## Pieris brassicae feeding and leaf polar metabolites in Brassica nigra

Fifteen first-instar caterpillars of the Large White butterfly (Pieris brassicae), a specialist on mustards and cabbages, were placed on each black mustard (Brassica nigra) plant and allowed to feed for five days. These plants were compared with mock-sprayed plants left without caterpillars. Leaf polar metabolites were measured by gas chromatography–mass spectrometry after derivatization.

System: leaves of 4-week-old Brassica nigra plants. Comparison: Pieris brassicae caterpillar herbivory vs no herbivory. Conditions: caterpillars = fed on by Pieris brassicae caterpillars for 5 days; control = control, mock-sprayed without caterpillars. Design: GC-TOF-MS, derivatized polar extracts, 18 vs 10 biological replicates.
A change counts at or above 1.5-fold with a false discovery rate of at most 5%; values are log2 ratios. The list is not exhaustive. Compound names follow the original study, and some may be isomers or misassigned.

Of 57 compounds compared, 11 were higher and 9 lower in “caterpillars” than in “control”.

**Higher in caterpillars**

| metabolite | log2 fold change | consistent replicates |
| --- | --- | --- |
| Isocitric acid | +1.5 | 18/18 |
| Citric acid | +1.4 | 18/18 |
| Glucaric acid | +1.0 | 18/18 |
| Rhamnose | +0.9 | 18/18 |
| Xylulose | +0.8 | 18/18 |
| Aconitic acid | +0.8 | 18/18 |
| Dehydroascorbic acid | +0.7 | 18/18 |
| Gluconic acid | +0.7 | 17/18 |
| Raffinose | +0.7 | 16/18 |
| Ascorbic acid | +0.6 | 16/18 |
| Maltotriose | +0.6 | 16/18 |

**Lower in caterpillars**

| name | log2 fold change | consistent replicates |
| --- | --- | --- |
| Phenylalanine | -1.7 | 18/18 |
| Fructose | -1.1 | 17/18 |
| Fumaric acid | -0.8 | 15/18 |
| Sorbose | -0.8 | 16/18 |
| Glutamine | -0.8 | 18/18 |
| Succinic acid | -0.7 | 16/18 |
| Maleic acid | -0.7 | 17/18 |
| Allothreonine | -0.6 | 17/18 |
| Threonine | -0.6 | 17/18 |

Feeding raises citrate, isocitrate and aconitate and lowers several amino acids, most strongly phenylalanine, with glutamine and threonine also lower. Phenylalanine is the entry point of phenylpropanoid synthesis, so its loss may reflect use in induced phenolic defences as well as removal of nitrogen by the insects. Ascorbate and dehydroascorbate both rise, pointing to oxidative stress at wound sites.